SAUSA300_2538 Amino acid permease family protein, Staphylococcus aureus

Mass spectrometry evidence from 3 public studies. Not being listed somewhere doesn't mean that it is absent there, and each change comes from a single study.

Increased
- Staphylococcus aureus USA300 JE2 cultures in BHI broth | cefazolin (16 µg/mL) vs untreated | 1.8× (n=3)
- Staphylococcus aureus JE2 (MRSA) cultures grown on agar | growth on bovine serum vs growth on BHI | quantified only in Serum (n=5)
- Staphylococcus aureus JE2 (MRSA) cultures grown on agar | growth in milk vs growth on BHI | quantified only in Milk (n=5)
- Staphylococcus aureus JE2 (MRSA) cultures grown on agar | growth in milk vs growth on bovine serum | 2× (n=5)

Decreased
- cells of Staphylococcus aureus USA300 LAC grown in TSB | 6 h vs 3 h of growth | 2× (n=4)
- cells of Staphylococcus aureus USA300 LAC grown in TSB | 16 h vs 3 h of growth | 1.6× (n=4)